Cald1 (Non-muscle caldesmon), Rattus norvegicus [Q62736]

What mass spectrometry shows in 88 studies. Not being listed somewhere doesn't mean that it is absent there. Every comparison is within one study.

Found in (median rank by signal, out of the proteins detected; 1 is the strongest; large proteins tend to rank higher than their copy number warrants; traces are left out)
  cardiac fibroblasts [no. 51 of 2800 (1 study)]
  bone marrow mesenchymal stromal cells [no. 100 of 7300 (1 study)]
  cardiomyocyte-neuron co-culture [no. 76 of 2500 (1 study)]
  Sertoli cells [no. 100 of 4400 (1 study)]
  colon [no. 96 of 1800 (1 study)]
  astrocytes [no. 140 of 2200 (2 studies, 130 to 150)]
  spleen [no. 220 of 2600 (1 study)]
  glomerulus [no. 350 of 6200 (1 study)]
  cardiomyocytes [no. 280 of 3500 (4 studies, 210 to 370)]
  R28 cells [no. 320 of 4200 (1 study)]
  neurointermediate lobe of pituitary [no. 500 of 7400 (2 studies, 410 to 590)]
  kidney tubules [no. 520 of 5900 (1 study)]
  atrial cardiomyocytes [no. 470 of 4400 (1 study)]
  skin [no. 200 of 780 (1 study)]
  lung [no. 520 of 5100 (3 studies, 370 to 570)]
  C6 cells [no. 300 of 1300 (1 study)]
  submandibular gland [no. 650 of 4700 (1 study)]
  periodontal ligament [no. 250 of 600 (1 study)]
  prostate [no. 690 of 3900 (1 study)]
  heart primordium [no. 1000 of 7200 (1 study)]
  liver [no. 780 of 3300 (12 studies, middle half 720 to 870)]
  lateral septum [no. 850 of 3800 (1 study)]
  visual cortex [no. 640 of 1900 (1 study)]
  primitive heart tube [no. 1300 of 7100 (1 study)]
  right ventricle [no. 860 of 3200 (2 studies, 680 to 1000)]
  left atrium [no. 1200 of 5600 (1 study)]
  kidney [no. 990 of 4000 (6 studies, 760 to 2300)]
  right atrium [no. 1200 of 5700 (1 study)]
  blood [no. 670 of 1400 (1 study)]
  left ventricle [no. 1400 of 5400 (1 study)]
  testis [no. 1000 of 3000 (4 studies, 660 to 1500)]
  heart [no. 870 of 2100 (11 studies, middle half 560 to 1200)]
  skeletal muscle [no. 1200 of 3400 (1 study)]
  liver microtissues [no. 610 of 880 (1 study)]
  cerebrospinal fluid [no. 650 of 990 (1 study)]
  cochlea [no. 940 of 2000 (1 study)]
  trigeminal ganglion [no. 1500 of 4800 (1 study)]
  RCS cells [no. 1300 of 3400 (1 study)]
  frontal cortex [no. 1800 of 5800 (2 studies, 1100 to 2600)]
  heart left ventricle [no. 1400 of 3300 (4 studies, 980 to 1600)]
  heart ventricle [no. 1200 of 2100 (1 study)]
  muscle [no. 980 of 1400 (1 study)]
  cerebellum molecular layer [no. 1900 of 5100 (1 study)]
  spinal cord [no. 2200 of 6200 (3 studies, 1200 to 3400)]
  cerebral cortex [no. 1800 of 3900 (1 study)]
  thymus [no. 1800 of 3800 (1 study)]
  cerebellar white matter [no. 2100 of 4900 (1 study)]
  hippocampus [no. 2400 of 5600 (5 studies, 1700 to 3100)]
  medial prefrontal cortex [no. 2200 of 4500 (1 study)]
  spermatids [no. 2400 of 4200 (1 study)]
  nucleus accumbens [no. 3000 of 5900 (2 studies, 2700 to 3200)]
  medial amygdala [no. 2600 of 4500 (1 study)]
  cortical neurons [no. 3300 of 4700 (1 study)]

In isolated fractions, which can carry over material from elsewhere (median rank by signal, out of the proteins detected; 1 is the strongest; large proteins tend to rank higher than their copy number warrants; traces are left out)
  precision-cut lung slices, culture medium [no. 20 of 220 (1 study)]
  L6 myoblasts, membranes [no. 230 of 6200 (1 study)]
  cardiomyocytes, membranes and myofilaments [no. 160 of 1500 (1 study)]
  right ventricle, mitochondria [no. 340 of 2500 (1 study)]

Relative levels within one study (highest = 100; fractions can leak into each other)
  spleen 100, lung 40, liver 30, kidney 27, down to brain 4
  lung 100, kidney 52, testis 44, skeletal muscle 42

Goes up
  myocardial infarction vs sham operation, 15 days after operation — heart tissue of rats — quantified only in MI day 15 (n=3)
  pork protein diet vs casein diet — liver of male Sprague-Dawley rats — 1.5-fold (n=10)
  Tbx18 transduction vs GFP transduction — neonatal rat ventricular myocytes in culture — 3.4-fold (n=5)
  Torin1 vs untreated, wild type — rat RCS chondrosarcoma cells — 1.8-fold (n=4)
  Torin1 vs untreated, Tex264 knockout — rat RCS chondrosarcoma cells — 1.6-fold (n=4)

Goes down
  3 days of differentiation vs undifferentiated myoblasts — membrane-enriched fraction of rat L6 myoblast cell line differentiated into myotubes — 1.6-fold (n=3)
  7-day myotubes vs undifferentiated myoblasts — membrane-enriched fraction of rat L6 myoblast cell line differentiated into myotubes — 2.6-fold (n=3)
  3D spheroid culture vs 2D monolayer culture — primary cells from DMBA-induced mammary tumours of female Wistar rats, expanded in culture — 1.8-fold (n=5)

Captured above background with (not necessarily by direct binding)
  AKAP2 immunoprecipitation vs control IgG — anti-AKAP2 immunoprecipitations from primary rat cardiac fibroblasts — 2.2-fold (n=3)

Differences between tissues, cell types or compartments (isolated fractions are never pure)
  brain vs liver — Rattus norvegicus — 3.7-fold lower (n=3)
  C6 glioma cells vs astrocytes — Rattus norvegicus — 15-fold lower (n=11)
  cardiac fibroblasts vs cardiomyocytes — Rattus norvegicus — 5.8-fold higher (n=3)
  defect callus with scaffold vs contralateral bone, non-diabetic rats, 21 days — femoral bone tissue of rats — 1.6-fold higher (n=4)
  defect callus with scaffold vs contralateral bone, diabetic rats, 21 days — femoral bone tissue of rats — 2.4-fold higher (n=4)
  liver vs brain — Rattus norvegicus — 7.7-fold higher (n=8, technical repeats)
  lung vs kidney — Rattus norvegicus — 1.8-fold higher (n=4)
  skeletal muscle vs liver, both fresh frozen — Rattus norvegicus — 2.5-fold lower (n=4)

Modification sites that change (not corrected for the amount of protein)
  S135 phosphorylation (Q62736): myocardial hypertrophy and fibrosis model vs control — rat cardiac cells in an in vitro model of myocardial hypertrophy and fibrosis — 2.7-fold lower (n=3)
  S135 phosphorylation (Q62736): cyclosporine A (3 days) vs saline vehicle — kidney of Wistar rats — 2.4-fold higher (n=4)
  S135 phosphorylation (Q62736): cyclosporine A (3 weeks) vs saline vehicle — kidney of Wistar rats — 1.8-fold higher (n=4)
  S170 phosphorylation (Q62736): hyperosmotic stress vs untreated — differentiated rat L6 myotubes — 2.4-fold higher (n=3)
  S249 phosphorylation (Q62736): DNP vs untreated — differentiated rat L6 myotubes — 1.7-fold lower (n=4)